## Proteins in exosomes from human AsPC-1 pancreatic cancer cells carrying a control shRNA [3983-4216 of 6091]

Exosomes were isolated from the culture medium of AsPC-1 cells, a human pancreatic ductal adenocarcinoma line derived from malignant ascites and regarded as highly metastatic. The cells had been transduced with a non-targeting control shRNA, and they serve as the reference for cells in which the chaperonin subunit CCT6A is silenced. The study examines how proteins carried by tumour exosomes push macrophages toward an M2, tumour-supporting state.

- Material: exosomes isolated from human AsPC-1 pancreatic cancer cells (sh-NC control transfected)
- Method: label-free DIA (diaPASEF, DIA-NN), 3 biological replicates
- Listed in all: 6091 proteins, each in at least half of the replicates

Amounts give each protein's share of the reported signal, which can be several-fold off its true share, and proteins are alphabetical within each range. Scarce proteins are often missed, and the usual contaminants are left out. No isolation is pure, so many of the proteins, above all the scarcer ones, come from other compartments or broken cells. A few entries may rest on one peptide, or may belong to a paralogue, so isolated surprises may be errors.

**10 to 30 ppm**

| symbol | name | usual location |
| --- | --- | --- |
| ABI3 | ABI gene family member 3 | cytoplasm |
| ADCY9 | Adenylate cyclase type 9 | cell membrane |
| AGTRAP | Type-1 angiotensin II receptor-associated protein | endoplasmic reticulum and Golgi |
| AKR1D1 | Aldo-keto reductase family 1 member D1 | cytoplasm |
| ANAPC10 | Anaphase-promoting complex subunit 10 |  |
| APAF1 | Apoptotic protease-activating factor 1 | cytoplasm |
| APOF | Apolipoprotein F | secreted |
| ARHGAP35 | Rho GTPase-activating protein 35 | cytoplasm and cytoskeleton |
| ARID1A | AT-rich interactive domain-containing protein 1A | nucleus |
| ARID1B | AT-rich interactive domain-containing protein 1B | nucleus |
| ARMC6 | Armadillo repeat-containing protein 6 |  |
| ASAP2 | Arf-GAP with SH3 domain, ANK repeat and PH domain-containing protein 2 | cytoplasm and Golgi |
| ASCC2 | Activating signal cointegrator 1 complex subunit 2 | nucleus |
| ATAD1 | Outer mitochondrial transmembrane helix translocase | mitochondrion and peroxisome |
| ATAD3A | ATPase family AAA domain-containing protein 3A | mitochondrion |
| ATP11A | Phospholipid-transporting ATPase IH | cell membrane and early endosome |
| AUP1 | Lipid droplet-regulating VLDL assembly factor AUP1 | endoplasmic reticulum and lipid droplet |
| AVIL | Advillin | cytoplasm and cytoskeleton |
| AVL9 | Late secretory pathway protein AVL9 homolog | recycling endosome and membrane |
| BIN3 | Bridging integrator 3 | cytoplasm and cytoskeleton |
| C12orf57 | Protein C10 | cytoplasm |
| C1orf21 | Uncharacterized protein C1orf21 |  |
| C1QTNF3 | Complement C1q tumor necrosis factor-related protein 3 | secreted |
| CANT1 | Soluble calcium-activated nucleotidase 1 | endoplasmic reticulum and Golgi |
| CARHSP1 | Calcium-regulated heat-stable protein 1 | cytoplasm and p-body |
| CCDC180 | Coiled-coil domain-containing protein 180 |  |
| CCDC47 | PAT complex subunit CCDC47 | endoplasmic reticulum and rough endoplasmic reticulum membrane |
| CD14 | Monocyte differentiation antigen CD14 | cell membrane and secreted |
| CDKN2AIP | CDKN2A-interacting protein | nucleus and nucleoplasm |
| CEBPB | CCAAT/enhancer-binding protein beta | nucleus and cytoplasm |
| CEP290 | Centrosomal protein of 290 kDa | cytoplasm and cytoskeleton |
| CFAP418 | Cilia- and flagella-associated protein 418 | cytoplasm and photoreceptor inner segment |
| CHAD | Chondroadherin | secreted and extracellular space |
| CHAMP1 | Chromosome alignment-maintaining phosphoprotein 1 | nucleus and chromosome |
| CHSY1 | Chondroitin sulfate synthase 1 | Golgi and secreted |
| CLASP2 | CLIP-associating protein 2 | cytoplasm and cytoskeleton |
| CLP1 | Polyribonucleotide 5'-hydroxyl-kinase Clp1 | nucleus |
| CLPB | Mitochondrial disaggregase | mitochondrion |
| CLPP | ATP-dependent Clp protease proteolytic subunit, mitochondrial | mitochondrion |
| CLPX | ATP-dependent clpX-like chaperone, mitochondrial | mitochondrion |
| CLTCL1 | Clathrin heavy chain 2 | cytoplasmic vesicle membrane and membrane |
| CNOT10 | CCR4-NOT transcription complex subunit 10 | cytoplasm and nucleus |
| COG3 | Conserved oligomeric Golgi complex subunit 3 | Golgi |
| COG6 | Conserved oligomeric Golgi complex subunit 6 | Golgi |
| COMMD6 | COMM domain-containing protein 6 | nucleus and cytoplasm |
| CPOX | Oxygen-dependent coproporphyrinogen-III oxidase, mitochondrial | mitochondrion |
| CXCL3 | C-X-C motif chemokine 3 | secreted |
| DAAM1 | Disheveled-associated activator of morphogenesis 1 | cytoplasm and cytoskeleton |
| DARS2 | Aspartate--tRNA ligase, mitochondrial | mitochondrion |
| DCUN1D1 | DCN1-like protein 1 | nucleus and cytoplasm |
| DDX10 | Probable ATP-dependent RNA helicase DDX10 | cytoplasm and nucleus |
| DDX60L | Probable ATP-dependent RNA helicase DDX60-like |  |
| DENND1C | DENN domain-containing protein 1C | cytoplasm and cytosol |
| DENND4B | DENN domain-containing protein 4B | Golgi |
| DHRS7 | Dehydrogenase/reductase SDR family member 7 | endoplasmic reticulum |
| DIPK2A | Divergent protein kinase domain 2A | cytoplasmic vesicle and copi-coated vesicle |
| DNAJA4 | DnaJ homolog subfamily A member 4 | membrane |
| DOP1B | Protein DOP1B | early endosome membrane and Golgi |
| DYSF | Dysferlin | cell membrane and sarcolemma |
| ECE1 | Endothelin-converting enzyme 1 | cell membrane |
| EEF2K | Eukaryotic elongation factor 2 kinase |  |
| EHMT1 | Histone-lysine N-methyltransferase EHMT1 | nucleus and chromosome |
| EXOSC7 | Exosome complex component RRP42 | nucleus and nucleolus |
| FAM20C | Extracellular serine/threonine protein kinase FAM20C | Golgi and secreted |
| FBXW11 | F-box/WD repeat-containing protein 11 | cytoplasm and nucleus |
| FES | Tyrosine-protein kinase Fes/Fps | cytoplasm and cytosol |
| FGL2 | Fibroleukin | secreted |
| FHIP2A | FHF complex subunit HOOK interacting protein 2A |  |
| FIG4 | Polyphosphoinositide phosphatase | endosome membrane |
| FKBP8 | Peptidyl-prolyl cis-trans isomerase FKBP8 | mitochondrion |
| FUS | RNA-binding protein FUS | nucleus |
| FXN | Frataxin, mitochondrial | mitochondrion and cytoplasm |
| FXR2 | RNA-binding protein FXR2 | cytoplasm and cytoplasmic ribonucleoprotein granule |
| GATAD2A | Transcriptional repressor p66-alpha | nucleus and chromosome |
| GCSH | Glycine cleavage system H protein, mitochondrial | mitochondrion |
| GDAP2 | Ganglioside-induced differentiation-associated protein 2 |  |
| GEMIN8 | Gem-associated protein 8 | nucleus and gem |
| GHITM | Growth hormone-inducible transmembrane protein | mitochondrion |
| GLRX5 | Glutaredoxin-related protein 5, mitochondrial | mitochondrion |
| GOLGA5 | Golgin subfamily A member 5 | Golgi |
| GOLGA8M | Golgin subfamily A member 8M |  |
| GPATCH8 | G patch domain-containing protein 8 |  |
| GTF2B | Transcription initiation factor IIB | nucleus and chromosome |
| GTF3C2 | General transcription factor 3C polypeptide 2 | nucleus |
| HECTD3 | E3 ubiquitin-protein ligase HECTD3 | cytoplasm and perinuclear region |
| HGH1 | Protein HGH1 homolog |  |
| HMBS | Porphobilinogen deaminase | cytoplasm and cytosol |
| HMOX2 | Heme oxygenase 2 | microsome membrane and endoplasmic reticulum |
| HOOK3 | Protein Hook homolog 3 | cytoplasm and cytoskeleton |
| HSD17B11 | Estradiol 17-beta-dehydrogenase 11 | endoplasmic reticulum and lipid droplet |
| HSDL2 | Hydroxysteroid dehydrogenase-like protein 2 | peroxisome and mitochondrion |
| HTRA1 | Serine protease HTRA1 | cell membrane and secreted |
| IFIT5 | Interferon-induced protein with tetratricopeptide repeats 5 | cell projection and ruffle membrane |
| IFT140 | Intraflagellar transport protein 140 homolog | cytoplasm and cytoskeleton |
| IFT25 | Intraflagellar transport protein 25 homolog | cell projection and cilium |
| IL17RA | Interleukin-17 receptor A | cell membrane and secreted |
| INPP4A | Inositol polyphosphate-4-phosphatase type I A | early endosome membrane and recycling endosome membrane |
| INTS1 | Integrator complex subunit 1 | nucleus |
| INTS2 | Integrator complex subunit 2 | nucleus and cytoplasm |
| INTS4 | Integrator complex subunit 4 | nucleus and cytoplasm |
| ITPR3 | Inositol 1,4,5-trisphosphate-gated calcium channel ITPR3 | endoplasmic reticulum and cytoplasmic vesicle |
| ITPRID2 | Protein ITPRID2 | cytoplasm |
| JMJD1C | Probable JmjC domain-containing histone demethylation protein 2C | nucleus |
| KCTD9 | BTB/POZ domain-containing protein KCTD9 |  |
| LAMB1 | Laminin subunit beta-1 | secreted and extracellular space |
| LAMC1 | Laminin subunit gamma-1 | secreted and extracellular space |
| LENG8 | Leukocyte receptor cluster member 8 |  |
| LIPF | Gastric triacylglycerol lipase | secreted |
| LPCAT2 | Lysophosphatidylcholine acyltransferase 2 | endoplasmic reticulum and Golgi |
| LPIN3 | Phosphatidate phosphatase LPIN3 | nucleus |
| MAN2A1 | Alpha-mannosidase 2 | Golgi |
| MAP3K7 | Mitogen-activated protein kinase kinase kinase 7 | cytoplasm and cell membrane |
| MAP4K1 | Mitogen-activated protein kinase kinase kinase kinase 1 |  |
| MARVELD1 | MARVEL domain-containing protein 1 | cell membrane and cytoplasm |
| MASP2 | Mannan-binding lectin serine protease 2 | secreted |
| MED15 | Mediator of RNA polymerase II transcription subunit 15 | cytoplasm and nucleus |
| MEPCE | 7SK snRNA methylphosphate capping enzyme | nucleus |
| MESD | LRP chaperone MESD | endoplasmic reticulum |
| MMP2 | 72 kDa type IV collagenase | secreted and extracellular space |
| MMP8 | Neutrophil collagenase | cytoplasmic granule and secreted |
| MMTAG2 | Multiple myeloma tumor-associated protein 2 |  |
| MNAT1 | CDK-activating kinase assembly factor MAT1 | nucleus |
| MRPL19 | Large ribosomal subunit protein bL19m | mitochondrion |
| MRPL40 | Large ribosomal subunit protein mL40 | mitochondrion |
| MRPL41 | Large ribosomal subunit protein mL41 | mitochondrion |
| MRPS22 | Small ribosomal subunit protein mS22 | mitochondrion |
| MTHFD1L | Monofunctional C1-tetrahydrofolate synthase, mitochondrial | mitochondrion |
| MTMR14 | Phosphatidylinositol-3,5-bisphosphate 3-phosphatase MTMR14 | cytoplasm |
| MTX2 | Metaxin-2 | mitochondrion |
| MUC13 | Mucin-13 | cell membrane and apical cell membrane |
| MZT1 | Mitotic-spindle organizing protein 1 | cytoplasm and cytoskeleton |
| NAA30 | N-alpha-acetyltransferase 30 | cytoplasm and nucleus |
| NAA40 | N-alpha-acetyltransferase 40 | cytoplasm and nucleus |
| NAT1 | Arylamine N-acetyltransferase 1 | cytoplasm |
| NCAPG | Condensin complex subunit 3 | nucleus and cytoplasm |
| NDEL1 | Nuclear distribution protein nudE-like 1 | cytoplasm and cytoskeleton |
| NDUFB4 | NADH dehydrogenase [ubiquinone] 1 beta subcomplex subunit 4 | mitochondrion |
| NDUFS1 | NADH-ubiquinone oxidoreductase 75 kDa subunit, mitochondrial | mitochondrion |
| NEDD1 | Protein NEDD1 | cytoplasm and cytoskeleton |
| NELFCD | Negative elongation factor C/D | nucleus |
| NFIC | Nuclear factor 1 C-type | nucleus |
| NIPSNAP2 | Protein NipSnap homolog 2 | mitochondrion |
| NUDT16 | U8 snoRNA-decapping enzyme | nucleus and nucleoplasm |
| NUP107 | Nuclear pore complex protein Nup107 | nucleus and nuclear pore complex |
| NUP155 | Nuclear pore complex protein Nup155 | nucleus and nuclear pore complex |
| OLFML3 | Olfactomedin-like protein 3 | secreted |
| ORC5 | Origin recognition complex subunit 5 | nucleus and chromosome |
| P4HA2 | Prolyl 4-hydroxylase subunit alpha-2 | endoplasmic reticulum |
| PAM | Peptidyl-glycine alpha-amidating monooxygenase | cytoplasmic vesicle and secretory vesicle membrane |
| PANK4 | 4'-phosphopantetheine phosphatase | cytoplasm |
| PARG | Poly(ADP-ribose) glycohydrolase | nucleus and cytoplasm |
| PARP12 | Protein mono-ADP-ribosyltransferase PARP12 | nucleus and Golgi |
| PARP14 | Protein mono-ADP-ribosyltransferase PARP14 | nucleus and cytoplasm |
| PBK | Lymphokine-activated killer T-cell-originated protein kinase |  |
| PCBD1 | Pterin-4-alpha-carbinolamine dehydratase | cytoplasm and nucleus |
| PCCB | Propionyl-CoA carboxylase beta chain, mitochondrial | mitochondrion |
| PDE5A | cGMP-specific 3',5'-cyclic phosphodiesterase |  |
| PDIA5 | Protein disulfide-isomerase A5 | endoplasmic reticulum |
| PHF10 | PHD finger protein 10 | nucleus |
| PI4K2B | Phosphatidylinositol 4-kinase type 2-beta | cytoplasm and cytosol |
| PIGS | GPI-anchor transamidase component PIGS | endoplasmic reticulum |
| PKN2 | Serine/threonine-protein kinase N2 | cytoplasm and nucleus |
| PLXDC2 | Plexin domain-containing protein 2 | membrane |
| PLXNA2 | Plexin-A2 | cell membrane |
| PML | Protein PML | nucleus and nucleoplasm |
| POFUT1 | GDP-fucose protein O-fucosyltransferase 1 | endoplasmic reticulum |
| POLDIP3 | Polymerase delta-interacting protein 3 | nucleus and cytoplasm |
| PPAN | Suppressor of SWI4 1 homolog | nucleus and nucleolus |
| PRC1 | Protein regulator of cytokinesis 1 | nucleus and cytoplasm |
| PRIM1 | DNA primase small subunit |  |
| PRKCI | Protein kinase C iota type | cytoplasm and membrane |
| PRMT6 | Protein arginine N-methyltransferase 6 | nucleus |
| PRXL2B | Prostamide/prostaglandin F synthase | cytoplasm and cytosol |
| PTGR1 | Prostaglandin reductase 1 | cytoplasm |
| PTPRF | Receptor-type tyrosine-protein phosphatase F | membrane |
| QSOX2 | Sulfhydryl oxidase 2 | membrane and secreted |
| QTRT1 | Queuine tRNA-ribosyltransferase catalytic subunit 1 | cytoplasm and mitochondrion |
| RAPH1 | Ras-associated and pleckstrin homology domains-containing protein 1 | cell membrane and cell projection |
| RASA2 | Ras GTPase-activating protein 2 | cytoplasm and perinuclear region |
| REXO4 | RNA exonuclease 4 | nucleus and nucleolus |
| RGS10 | Regulator of G-protein signaling 10 | cytoplasm and cytosol |
| RNF11 | RING finger protein 11 | early endosome and recycling endosome |
| RNF123 | E3 ubiquitin-protein ligase RNF123 | cytoplasm |
| RNF2 | E3 ubiquitin-protein ligase RING2 | nucleus and cytoplasm |
| RPAP3 | RNA polymerase II-associated protein 3 |  |
| RRAS2 | Ras-related protein R-Ras2 | cell membrane and Golgi |
| SCAF8 | SR-related and CTD-associated factor 8 | nucleus |
| SCN3A | Sodium channel protein type 3 subunit alpha | cell membrane and basal cell membrane |
| SEH1L | Nucleoporin SEH1 | chromosome and centromere |
| SEL1L | Protein sel-1 homolog 1 | endoplasmic reticulum |
| SERPINB10 | Serpin B10 | nucleus and cytoplasm |
| SGTB | Small glutamine-rich tetratricopeptide repeat-containing protein beta |  |
| SLC5A6 | Sodium-dependent multivitamin transporter | cell membrane and apical cell membrane |
| SLC9A1 | Sodium/hydrogen exchanger 1 | cell membrane and basolateral cell membrane |
| SLU7 | Pre-mRNA-splicing factor SLU7 | nucleus and cytoplasm |
| SMAD1 | Mothers against decapentaplegic homolog 1 | cytoplasm and nucleus |
| SMN1 | Survival motor neuron protein | nucleus and gem |
| SOS1 | Son of sevenless homolog 1 |  |
| STX17 | Syntaxin-17 | endoplasmic reticulum and smooth endoplasmic reticulum membrane |
| STX18 | Syntaxin-18 | endoplasmic reticulum and Golgi |
| TAF9 | Transcription initiation factor TFIID subunit 9 | nucleus |
| TELO2 | Telomere length regulation protein TEL2 homolog | cytoplasm and membrane |
| TEX264 | Testis-expressed protein 264 | endoplasmic reticulum and cytoplasmic vesicle |
| TFIP11 | Tuftelin-interacting protein 11 | cytoplasm and nucleus |
| TGFBR3 | Transforming growth factor beta receptor type 3 | cell membrane and secreted |
| THUMPD1 | THUMP domain-containing protein 1 |  |
| TIA1 | Cytotoxic granule associated RNA binding protein TIA1 | nucleus and cytoplasm |
| TMED3 | Transmembrane emp24 domain-containing protein 3 | endoplasmic reticulum and Golgi |
| TMEM165 | Putative divalent cation/proton antiporter TMEM165 | Golgi |
| TMEM167A | Protein kish-A | Golgi |
| TMEM205 | Transmembrane protein 205 | membrane |
| TNFRSF1B | Tumor necrosis factor receptor superfamily member 1B | cell membrane and secreted |
| TOR1AIP2 | Torsin-1A-interacting protein 2 | endoplasmic reticulum and nucleus |
| TP53BP1 | TP53-binding protein 1 | nucleus and chromosome |
| TPR | Nucleoprotein TPR | nucleus and nuclear pore complex |
| TRAPPC6B | Trafficking protein particle complex subunit 6B | Golgi and endoplasmic reticulum |
| TRIOBP | TRIO and F-actin-binding protein | nucleus and cytoplasm |
| TRIP6 | Thyroid receptor-interacting protein 6 | cytoplasm and cytoskeleton |
| TSFM | Elongation factor Ts, mitochondrial | mitochondrion |
| UBXN7 | UBX domain-containing protein 7 | nucleus |
| UNC93B1 | Protein unc-93 homolog B1 | endoplasmic reticulum and endosome |
| UPRT | Uracil phosphoribosyltransferase homolog | cytoplasm and nucleus |
| VNN2 | Pantetheine hydrolase VNN2 | cell membrane |
| WASF1 | Actin-binding protein WASF1 | cytoplasm and cytoskeleton |
| WDHD1 | WD repeat and HMG-box DNA-binding protein 1 | nucleus and nucleoplasm |
| WDR7 | WD repeat-containing protein 7 |  |
| XPO5 | Exportin-5 | nucleus and cytoplasm |
| ZBTB7A | Zinc finger and BTB domain-containing protein 7A | nucleus |
| ZC3H14 | Zinc finger CCCH domain-containing protein 14 | nucleus and cytoplasm |
| ZCCHC8 | Zinc finger CCHC domain-containing protein 8 | nucleus and nucleoplasm |
| ZFAND2B | AN1-type zinc finger protein 2B | endoplasmic reticulum |
| ZMYM3 | Zinc finger MYM-type protein 3 | nucleus |
| ZNF598 | E3 ubiquitin-protein ligase ZNF598 | cytoplasm and cytosol |
| ZPR1 | Zinc finger protein ZPR1 | nucleus and nucleolus |